JhI-26 Juvenile hormone-inducible protein 26 in Drosophila melanogaster

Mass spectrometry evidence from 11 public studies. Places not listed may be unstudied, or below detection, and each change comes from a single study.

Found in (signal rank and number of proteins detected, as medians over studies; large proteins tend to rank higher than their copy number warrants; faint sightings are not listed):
- midgut | rank 320 of 1900 (2 studies, 290 to 360)
- larva | rank 1500 of 5100 (2 studies, 940 to 2100)
- prepupa | rank 1900 of 6900 (1 study)
- whole body | rank 2000 of 4900 (2 studies, 1800 to 2200)
- S2R+ cells | rank 1800 of 4200 (1 study)
- head | rank 2500 of 5300 (3 studies, 1900 to 3500)

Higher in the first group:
- salm knockdown vs wild type [indirect flight muscles of adult Drosophila melanogaster]: 1.5-fold (n=2)
- RpS3 heterozygous mutant vs wild type [wing imaginal discs of third-instar larvae of Drosophila melanogaster]: 4.2-fold (n=3)

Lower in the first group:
- additional heterozygous Xrp1 M2-73 mutation vs RpS3 heterozygous mutant alone [wing imaginal discs of third-instar larvae of Drosophila melanogaster]: 5-fold (n=3)

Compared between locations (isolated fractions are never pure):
- jump muscle vs flight muscle [Drosophila melanogaster]: 2.3-fold higher (n=2)